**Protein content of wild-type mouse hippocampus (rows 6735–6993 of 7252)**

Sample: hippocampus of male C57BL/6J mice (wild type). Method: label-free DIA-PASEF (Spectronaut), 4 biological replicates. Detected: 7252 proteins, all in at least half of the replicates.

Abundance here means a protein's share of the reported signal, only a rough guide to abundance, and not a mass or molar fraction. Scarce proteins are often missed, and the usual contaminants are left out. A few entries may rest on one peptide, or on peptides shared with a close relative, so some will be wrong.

6735. Plcd4 1-phosphatidylinositol 4,5-bisphosphate phosphodiesterase delta-4 | 7 ppm
6736. Sppl2a Signal peptide peptidase-like 2A | 7 ppm, found in 2 of 4
6737. Gpx7 Glutathione peroxidase 7 | 7 ppm
6738. Myrip Rab effector MyRIP | 7 ppm
6739. Sgce Epsilon-sarcoglycan | 7 ppm, found in 2 of 4
6740. Appbp2 Amyloid protein-binding protein 2 | 7 ppm
6741. Adat2 tRNA-specific adenosine deaminase 2 | 7 ppm, found in 3 of 4
6742. Pet117 Protein PET117 homolog, mitochondrial | 7 ppm
6743. Tor1aip2 Torsin-1A-interacting protein 2 | 7 ppm, found in 3 of 4
6744. F13a1 Coagulation factor XIII A chain | 7 ppm, found in 3 of 4
6745. Krtcap2 Dolichyl-diphosphooligosaccharide--protein glycosyltransferase subunit KCP2 | 6.9 ppm
6746. 5330417C22Rik Isoform of A2AFS3, RIKEN cDNA 5330417C22 gene | 6.9 ppm
6747. Dvl1 Segment polarity protein dishevelled homolog DVL-1 | 6.9 ppm
6748. Tdp1 Tyrosyl-DNA phosphodiesterase 1 | 6.8 ppm, found in 3 of 4
6749. Med21 Mediator of RNA polymerase II transcription subunit 21 | 6.8 ppm, found in 3 of 4
6750. Clcn7 H(+)/Cl(-) exchange transporter 7 | 6.8 ppm
6751. Itgb1bp1 Integrin beta-1-binding protein 1 | 6.8 ppm
6752. Luzp2 Leucine zipper protein 2 | 6.8 ppm, found in 2 of 4
6753. Capn7 Calpain-7 | 6.8 ppm
6754. Papola Poly(A) polymerase alpha | 6.8 ppm
6755. Camta1 Calmodulin-binding transcription activator 1 | 6.8 ppm
6756. Baiap3 BAI1-associated protein 3 | 6.8 ppm
6757. Zfyve26 Zinc finger FYVE domain-containing protein 26 | 6.8 ppm, found in 3 of 4
6758. Limd1 LIM domain-containing protein 1 | 6.7 ppm
6759. Mtmr14 Phosphatidylinositol-3,5-bisphosphate 3-phosphatase MTMR14 | 6.7 ppm
6760. Colgalt1 Procollagen galactosyltransferase 1 | 6.7 ppm, found in 3 of 4
6761. Fam110b Protein FAM110B | 6.7 ppm
6762. Rnaseh2a Ribonuclease H2 subunit A | 6.7 ppm
6763. Pcdhb1 Protocadherin beta 1 | 6.7 ppm, found in 2 of 4
6764. Shb SH2 domain-containing adapter protein B | 6.7 ppm
6765. Scap Sterol regulatory element-binding protein cleavage-activating protein | 6.7 ppm, found in 3 of 4
6766. Tulp4 Tubby-related protein 4 | 6.7 ppm
6767. Ints9 Integrator complex subunit 9 | 6.7 ppm
6768. Map3k12 Mitogen-activated protein kinase kinase kinase 12 | 6.7 ppm, found in 3 of 4
6769. Rrm1 Ribonucleoside-diphosphate reductase large subunit | 6.7 ppm, found in 3 of 4
6770. Mrpl20 Large ribosomal subunit protein bL20m | 6.6 ppm
6771. Wdr43 WD repeat-containing protein 43 | 6.6 ppm, found in 3 of 4
6772. Tmem129 E3 ubiquitin-protein ligase TM129 | 6.6 ppm, found in 3 of 4
6773. Dvl3 Segment polarity protein dishevelled homolog DVL-3 | 6.6 ppm, found in 3 of 4
6774. Tubgcp5 Gamma-tubulin complex component 5 | 6.6 ppm, found in 3 of 4
6775. Nav3 Neuron navigator 3 | 6.6 ppm
6776. Srxn1 Sulfiredoxin-1 | 6.6 ppm, found in 3 of 4
6777. Pex26 Peroxisome assembly protein 26 | 6.6 ppm
6778. Rhbdl3 Rhomboid-related protein 3 | 6.6 ppm, found in 3 of 4
6779. Chd8 Chromodomain-helicase-DNA-binding protein 8 | 6.6 ppm
6780. Taf12 Transcription initiation factor TFIID subunit 12 | 6.6 ppm, found in 2 of 4
6781. Inmt Indolethylamine N-methyltransferase | 6.5 ppm, found in 2 of 4
6782. Mrps18a Large ribosomal subunit protein mL66 | 6.5 ppm, found in 2 of 4
6783. Tmem115 Transmembrane protein 115 | 6.5 ppm, found in 3 of 4
6784. Zfand5 AN1-type zinc finger protein 5 | 6.5 ppm
6785. Fbxw2 F-box/WD repeat-containing protein 2 | 6.5 ppm, found in 2 of 4
6786. Dpep1 Dipeptidase 1 | 6.5 ppm
6787. Pak1ip1 p21-activated protein kinase-interacting protein 1 | 6.5 ppm
6788. Bcl2 Apoptosis regulator Bcl-2 | 6.4 ppm, found in 2 of 4
6789. Ighmbp2 Isoform of P40694, DNA-binding protein SMUBP-2 | 6.4 ppm
6790. Sh3bp5l SH3 domain-binding protein 5-like | 6.4 ppm, found in 3 of 4
6791. Gstm4 Glutathione S-transferase Mu 4 | 6.4 ppm
6792. Tlcd4 TLC domain-containing protein 4 | 6.4 ppm, found in 3 of 4
6793. Usp54 Ubiquitin carboxyl-terminal hydrolase 54 | 6.4 ppm, found in 2 of 4
6794. Lrig1 Leucine-rich repeats and immunoglobulin-like domains protein 1 | 6.4 ppm, found in 2 of 4
6795. Mbd2 Methyl-CpG-binding domain protein 2 | 6.4 ppm
6796. Dcaf1 DDB1- and CUL4-associated factor 1 | 6.4 ppm, found in 3 of 4
6797. Lrrc58 Leucine-rich repeat-containing protein 58 | 6.3 ppm
6798. Smim11 Small integral membrane protein 11 | 6.3 ppm
6799. Trmt5 tRNA (guanine(37)-N(1))-methyltransferase | 6.3 ppm, found in 3 of 4
6800. Fndc3a Fibronectin type-III domain-containing protein 3A | 6.3 ppm
6801. Ckmt2 Creatine kinase S-type, mitochondrial | 6.3 ppm
6802. Cebpzos Protein CEBPZOS | 6.3 ppm, found in 3 of 4
6803. Znf598 E3 ubiquitin-protein ligase ZNF598 | 6.3 ppm
6804. Paf1 RNA polymerase II-associated factor 1 homolog | 6.3 ppm
6805. Th Tyrosine 3-monooxygenase | 6.3 ppm, found in 3 of 4
6806. Vstm2a V-set and transmembrane domain-containing protein 2A | 6.3 ppm
6807. Pon3 Serum paraoxonase/lactonase 3 | 6.3 ppm, found in 3 of 4
6808. Igsf1 Immunoglobulin superfamily member 1 | 6.3 ppm
6809. Smg7 Nonsense-mediated mRNA decay factor SMG7 | 6.3 ppm, found in 2 of 4
6810. Lurap1 Leucine rich adaptor protein 1 | 6.3 ppm
6811. B3GNT2 N-acetyllactosaminide beta-1,3-N-acetylglucosaminyltransferase 2 | 6.2 ppm, found in 3 of 4
6812. Dcp1a mRNA-decapping enzyme 1A | 6.2 ppm
6813. Spta1 Spectrin alpha chain, erythrocytic 1 | 6.2 ppm
6814. Znf787 Zinc finger protein 787 | 6.2 ppm, found in 2 of 4
6815. Dusp12 Dual specificity protein phosphatase 12 | 6.2 ppm, found in 3 of 4
6816. Sil1 Nucleotide exchange factor SIL1 | 6.2 ppm, found in 2 of 4
6817. Znf532 Zinc finger protein 532 | 6.2 ppm, found in 2 of 4
6818. Vrk1 Serine/threonine-protein kinase VRK1 | 6.2 ppm
6819. Rsph1 Radial spoke head 1 homolog | 6.2 ppm, found in 3 of 4
6820. Pigz GPI alpha-1,2-mannosyltransferase 4 | 6.2 ppm, found in 2 of 4
6821. Omp Olfactory marker protein | 6.1 ppm
6822. Slc7a6 Y+L amino acid transporter 2 | 6.1 ppm, found in 3 of 4
6823. Nucks1 Nuclear ubiquitous casein and cyclin-dependent kinase substrate 1 | 6.1 ppm
6824. Srsf9 Serine/arginine-rich splicing factor 9 | 6.1 ppm, found in 2 of 4
6825. Gpam Glycerol-3-phosphate acyltransferase 1, mitochondrial | 6.1 ppm
6826. Med15 Mediator of RNA polymerase II transcription subunit 15 | 6.1 ppm, found in 3 of 4
6827. Dlg5 Disks large homolog 5 | 6.1 ppm
6828. Rpf2 Ribosome production factor 2 homolog | 6.1 ppm
6829. Noa1 Nitric oxide-associated protein 1 | 6.1 ppm
6830. Pde7a High affinity 3',5'-cyclic-AMP phosphodiesterase 7A | 6 ppm, found in 3 of 4
6831. Spen Msx2-interacting protein | 6 ppm
6832. Dnal4 Dynein axonemal light chain 4 | 6 ppm
6833. Myl4 Myosin light chain 4 | 6 ppm, found in 3 of 4
6834. Btaf1 B-TFIID TATA-box-binding protein-associated factor 1 | 5.9 ppm
6835. Fam193a Protein FAM193A | 5.9 ppm, found in 3 of 4
6836. Stag1 Cohesin subunit SA-1 | 5.9 ppm, found in 3 of 4
6837. Pop7 Ribonuclease P protein subunit p20 | 5.9 ppm, found in 3 of 4
6838. B3galt6 Beta-1,3-galactosyltransferase 6 | 5.9 ppm
6839. Caskin2 Caskin-2 | 5.9 ppm
6840. Serpinb8 Serpin B8 | 5.9 ppm, found in 2 of 4
6841. Med23 Mediator of RNA polymerase II transcription subunit 23 | 5.8 ppm
6842. Naa80 N-alpha-acetyltransferase 80 | 5.8 ppm
6843. Smad1 Mothers against decapentaplegic homolog 1 | 5.8 ppm, found in 2 of 4
6844. Mknk1 MAP kinase-interacting serine/threonine-protein kinase 1 | 5.8 ppm
6845. Max Protein max | 5.8 ppm, found in 2 of 4
6846. Snx22 Sorting nexin 22 | 5.8 ppm, found in 2 of 4
6847. Znf385a Zinc finger protein 385A | 5.8 ppm, found in 3 of 4
6848. Irak1 Interleukin-1 receptor-associated kinase 1 | 5.8 ppm, found in 3 of 4
6849. Zdhhc2 Palmitoyltransferase ZDHHC2 | 5.8 ppm, found in 2 of 4
6850. Rfc2 Replication factor C subunit 2 | 5.7 ppm, found in 2 of 4
6851. Fmod Fibromodulin | 5.7 ppm, found in 2 of 4
6852. Dpys Dihydropyrimidinase | 5.7 ppm, found in 2 of 4
6853. Ankrd44 Serine/threonine-protein phosphatase 6 regulatory ankyrin repeat subunit B | 5.7 ppm, found in 3 of 4
6854. Btbd9 BTB/POZ domain-containing protein 9 | 5.7 ppm
6855. Dennd6a Protein DENND6A | 5.7 ppm
6856. Cep76 Centrosomal protein of 76 kDa | 5.7 ppm, found in 2 of 4
6857. Dido1 Death-inducer obliterator 1 | 5.7 ppm
6858. Wdr59 GATOR2 complex protein WDR59 | 5.7 ppm
6859. Nxn Nucleoredoxin | 5.7 ppm, found in 3 of 4
6860. Gla Alpha-galactosidase A | 5.6 ppm
6861. Fuca1 Tissue alpha-L-fucosidase | 5.6 ppm, found in 2 of 4
6862. C5 Complement C5 | 5.6 ppm
6863. Pianp PILR alpha-associated neural protein | 5.6 ppm, found in 2 of 4
6864. Kbtbd3 Kelch repeat and BTB domain-containing protein 3 | 5.6 ppm, found in 3 of 4
6865. Optn Optineurin | 5.6 ppm, found in 3 of 4
6866. Rhof Rho-related GTP-binding protein RhoF | 5.6 ppm, found in 3 of 4
6867. Ppp4r1 Serine/threonine-protein phosphatase 4 regulatory subunit 1 | 5.6 ppm, found in 3 of 4
6868. Med28 Mediator of RNA polymerase II transcription subunit 28 | 5.6 ppm, found in 3 of 4
6869. Lratd1 Protein LRATD1 | 5.6 ppm
6870. Pop1 Processing of 1, ribonuclease P/MRP family, (S. cerevisiae) | 5.6 ppm, found in 3 of 4
6871. Rrp12 RRP12-like protein | 5.5 ppm, found in 3 of 4
6872. Lifr Leukemia inhibitory factor receptor | 5.5 ppm, found in 2 of 4
6873. Cln3 Battenin | 5.5 ppm
6874. Psme4 Proteasome activator complex subunit 4 | 5.5 ppm
6875. Pbrm1 Protein polybromo-1 | 5.5 ppm
6876. Sema6a Semaphorin-6A | 5.5 ppm, found in 3 of 4
6877. Spats2 Spermatogenesis-associated serine-rich protein 2 | 5.5 ppm, found in 2 of 4
6878. B3galnt1 UDP-GalNAc:beta-1,3-N-acetylgalactosaminyltransferase 1 | 5.4 ppm
6879. Nol6 Nucleolar protein 6 | 5.4 ppm, found in 2 of 4
6880. Lancl3 LanC-like protein 3 | 5.4 ppm, found in 2 of 4
6881. Chlsn Cholesin | 5.4 ppm, found in 2 of 4
6882. Mrc1 Macrophage mannose receptor 1 | 5.4 ppm, found in 2 of 4
6883. Selenoh Selenoprotein H | 5.4 ppm
6884. Znf800 Zinc finger protein 800 | 5.4 ppm
6885. Cd59a CD59A glycoprotein | 5.4 ppm
6886. Gemin2 Gem-associated protein 2 | 5.4 ppm
6887. Dennd4c DENN domain-containing protein 4C | 5.4 ppm
6888. Las1l Ribosomal biogenesis protein LAS1L | 5.4 ppm
6889. Akr1c18 Aldo-keto reductase family 1 member C18 | 5.4 ppm, found in 2 of 4
6890. Slc35g2 Solute carrier family 35 member G2 | 5.4 ppm
6891. Ap5z1 AP-5 complex subunit zeta-1 | 5.4 ppm
6892. Tbc1d20 TBC1 domain family member 20 | 5.4 ppm, found in 3 of 4
6893. Asph Aspartyl/asparaginyl beta-hydroxylase | 5.4 ppm
6894. Fyttd1 UAP56-interacting factor | 5.4 ppm, found in 2 of 4
6895. Prrc2b Isoform of Q7TPM1, Protein PRRC2B | 5.4 ppm
6896. Polr2e DNA-directed RNA polymerases I, II, and III subunit RPABC1 | 5.4 ppm, found in 2 of 4
6897. Washc3 WASH complex subunit 3 | 5.4 ppm, found in 2 of 4
6898. Engase Cytosolic endo-beta-N-acetylglucosaminidase | 5.3 ppm, found in 2 of 4
6899. Mroh1 Maestro heat-like repeat-containing protein family member 1 | 5.3 ppm
6900. Trmt11 Isoform of Q9CWH5, tRNA (guanine(10)-N2)-methyltransferase homolog | 5.3 ppm, found in 3 of 4
6901. Vangl2 Vang-like protein 2 | 5.3 ppm, found in 3 of 4
6902. Acy3 N-acyl-aromatic-L-amino acid amidohydrolase (carboxylate-forming) | 5.3 ppm, found in 3 of 4
6903. Pold1 DNA polymerase delta catalytic subunit | 5.3 ppm, found in 2 of 4
6904. Pik3ip1 Phosphoinositide-3-kinase-interacting protein 1 | 5.3 ppm, found in 2 of 4
6905. F12 Coagulation factor XII | 5.3 ppm
6906. Sulf2 Extracellular sulfatase Sulf-2 | 5.3 ppm, found in 3 of 4
6907. Slc38a9 Neutral amino acid transporter 9 | 5.3 ppm
6908. Xylt1 Xylosyltransferase 1 | 5.3 ppm, found in 2 of 4
6909. R3hcc1 R3H and coiled-coil domain-containing protein 1 | 5.3 ppm, found in 2 of 4
6910. Gbp2 Guanylate-binding protein 2 | 5.2 ppm, found in 3 of 4
6911. Lrch1 Leucine-rich repeat and calponin homology domain-containing protein 1 | 5.2 ppm, found in 2 of 4
6912. Lrp4 Low-density lipoprotein receptor-related protein 4 | 5.2 ppm, found in 3 of 4
6913. Myo9b Unconventional myosin-IXb | 5.2 ppm
6914. Patj InaD-like protein | 5.2 ppm, found in 2 of 4
6915. Nup188 Nucleoporin NUP188 | 5.2 ppm, found in 3 of 4
6916. Entpd5 Ectonucleoside triphosphate diphosphohydrolase 5 | 5.2 ppm, found in 2 of 4
6917. Ptpn12 Tyrosine-protein phosphatase non-receptor type 12 | 5.2 ppm, found in 2 of 4
6918. Dnaaf10 Dynein axonemal assembly factor 10 | 5.2 ppm, found in 3 of 4
6919. Rit1 GTP-binding protein Rit1 | 5.1 ppm
6920. Fgd1 FYVE, RhoGEF and PH domain-containing protein 1 | 5.1 ppm, found in 2 of 4
6921. Usp30 Ubiquitin carboxyl-terminal hydrolase 30 | 5.1 ppm
6922. Klhdc8b Kelch domain-containing protein 8B | 5.1 ppm, found in 2 of 4
6923. Tox2 TOX high mobility group box family member 2 | 5.1 ppm, found in 3 of 4
6924. Itga3 Integrin alpha-3 | 5.1 ppm, found in 2 of 4
6925. Pkd2 Polycystin-2 | 5.1 ppm
6926. Trpc3 Short transient receptor potential channel 3 | 5.1 ppm, found in 2 of 4
6927. F2 Prothrombin | 5.1 ppm, found in 2 of 4
6928. Paxbp1 PAX3- and PAX7-binding protein 1 | 5.1 ppm, found in 2 of 4
6929. Wipi1 WD repeat domain phosphoinositide-interacting protein 1 | 5.1 ppm
6930. Syndig1 Synapse differentiation-inducing gene protein 1 | 5.1 ppm, found in 2 of 4
6931. Rnf115 E3 ubiquitin-protein ligase RNF115 | 5 ppm
6932. Mepce 7SK snRNA methylphosphate capping enzyme | 5 ppm
6933. Meis2 Homeobox protein Meis2 | 5 ppm, found in 2 of 4
6934. Extl3 Exostosin-like 3 | 5 ppm
6935. E9Q3V6 Isoform of P42208, Septin-2 | 5 ppm, found in 2 of 4
6936. Dnajc30 DnaJ homolog subfamily C member 30, mitochondrial | 5 ppm, found in 3 of 4
6937. Fbxl4 F-box/LRR-repeat protein 4 | 5 ppm, found in 2 of 4
6938. Parp12 Protein mono-ADP-ribosyltransferase PARP12 | 5 ppm, found in 3 of 4
6939. Cnn1 Calponin-1 | 5 ppm, found in 2 of 4
6940. Cdk19 Cyclin-dependent kinase 19 | 5 ppm, found in 3 of 4
6941. Ubr7 Putative E3 ubiquitin-protein ligase UBR7 | 5 ppm, found in 2 of 4
6942. Dhx16 DEAH (Asp-Glu-Ala-His) box polypeptide 16 | 5 ppm, found in 3 of 4
6943. Slc18a2 Synaptic vesicular amine transporter | 4.9 ppm, found in 3 of 4
6944. Slc35f3 Solute carrier family 35 member F3 | 4.9 ppm
6945. Mtmr10 Myotubularin-related protein 10 | 4.9 ppm
6946. Tmem51 Transmembrane protein 51 | 4.9 ppm, found in 3 of 4
6947. Eeig2 EEIG family member 2 | 4.9 ppm, found in 2 of 4
6948. Rpusd2 Pseudouridylate synthase RPUSD2 | 4.9 ppm, found in 2 of 4
6949. Usp6nl USP6 N-terminal-like protein | 4.9 ppm, found in 2 of 4
6950. Gse1 Genetic suppressor element 1 | 4.9 ppm, found in 3 of 4
6951. Tspan31 Tetraspanin-31 | 4.9 ppm, found in 3 of 4
6952. Cdh6 Cadherin-6 | 4.9 ppm, found in 2 of 4
6953. Ankrd11 Ankyrin repeat domain-containing protein 11 | 4.9 ppm, found in 3 of 4
6954. Dusp28 Dual specificity phosphatase 28 | 4.9 ppm, found in 2 of 4
6955. Setd1a Histone-lysine N-methyltransferase SETD1A | 4.8 ppm, found in 3 of 4
6956. Supt7l STAGA complex 65 subunit gamma | 4.8 ppm
6957. Pdlim3 PDZ and LIM domain protein 3 | 4.8 ppm, found in 2 of 4
6958. Leprot Leptin receptor gene-related protein | 4.8 ppm
6959. Brd8 Bromodomain-containing protein 8 | 4.8 ppm, found in 3 of 4
6960. Glcci1 Glucocorticoid-induced transcript 1 protein | 4.8 ppm, found in 2 of 4
6961. Rasd2 GTP-binding protein Rhes | 4.8 ppm, found in 3 of 4
6962. Kcnh2 Voltage-gated inwardly rectifying potassium channel KCNH2 | 4.8 ppm, found in 2 of 4
6963. Yeats4 YEATS domain-containing protein 4 | 4.8 ppm, found in 2 of 4
6964. Derpc Decreased expression in renal and prostate cancer protein | 4.8 ppm, found in 2 of 4
6965. Chrm2 Muscarinic acetylcholine receptor M2 | 4.8 ppm
6966. Chmp1b1 Charged multivesicular body protein 1B1 | 4.8 ppm, found in 2 of 4
6967. Gabrg1 Gamma-aminobutyric acid receptor subunit gamma-1 | 4.7 ppm
6968. Nos3 Nitric oxide synthase 3 | 4.7 ppm, found in 2 of 4
6969. Stom Stomatin | 4.7 ppm
6970. Gpr151 G-protein coupled receptor 151 protein | 4.7 ppm, found in 3 of 4
6971. Lypd1 Ly6/PLAUR domain-containing protein 1 | 4.7 ppm
6972. Q8R092 Protein C1orf43 homolog | 4.6 ppm, found in 3 of 4
6973. Prag1 Inactive tyrosine-protein kinase PRAG1 | 4.6 ppm
6974. Cdk13 Cyclin-dependent kinase 13 | 4.6 ppm, found in 3 of 4
6975. Klhdc4 Kelch domain-containing protein 4 | 4.6 ppm
6976. Ulk1 Serine/threonine-protein kinase ULK1 | 4.6 ppm
6977. Man1b1 Endoplasmic reticulum mannosyl-oligosaccharide 1,2-alpha-mannosidase | 4.6 ppm, found in 3 of 4
6978. Tusc2 Tumor suppressor candidate 2 | 4.6 ppm, found in 2 of 4
6979. Aifm2 Ferroptosis suppressor protein 1 | 4.6 ppm, found in 3 of 4
6980. Actr8 Actin-related protein 8 | 4.6 ppm, found in 3 of 4
6981. Wtap Pre-mRNA-splicing regulator WTAP | 4.6 ppm
6982. Arhgap6 Rho GTPase-activating protein 6 | 4.5 ppm, found in 2 of 4
6983. Rbm45 RNA-binding protein 45 | 4.5 ppm, found in 3 of 4
6984. Scgn Secretagogin | 4.5 ppm
6985. Rcsd1 CapZ-interacting protein | 4.5 ppm, found in 3 of 4
6986. Sde2 Splicing regulator SDE2 | 4.5 ppm, found in 2 of 4
6987. Toe1 Target of EGR1 protein 1 | 4.5 ppm
6988. Sun2 SUN domain-containing protein 2 | 4.5 ppm, found in 2 of 4
6989. Nts Neurotensin/neuromedin N | 4.5 ppm, found in 2 of 4
6990. Q8BN57 Protein C3orf33 homolog | 4.5 ppm
6991. Ankrd12 Ankyrin repeat domain 12 | 4.5 ppm
6992. Pigb GPI alpha-1,2-mannosyltransferase 3 | 4.5 ppm, found in 2 of 4
6993. Serpinf1 Pigment epithelium-derived factor | 4.5 ppm